**Haloferax volcanii cbiX2 sirohydrochlorin cobaltochelatase**

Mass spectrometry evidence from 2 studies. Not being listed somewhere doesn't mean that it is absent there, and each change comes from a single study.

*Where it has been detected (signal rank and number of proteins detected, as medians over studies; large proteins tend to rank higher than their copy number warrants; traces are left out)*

• cultured cells — no. 750 of 2200 (1 study)

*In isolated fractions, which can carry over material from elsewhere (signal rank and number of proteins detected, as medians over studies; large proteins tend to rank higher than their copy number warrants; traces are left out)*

• cultured cells, soluble fraction — no. 520 of 2200 (1 study)
• cultured cells, membranes — no. 560 of 2200 (1 study)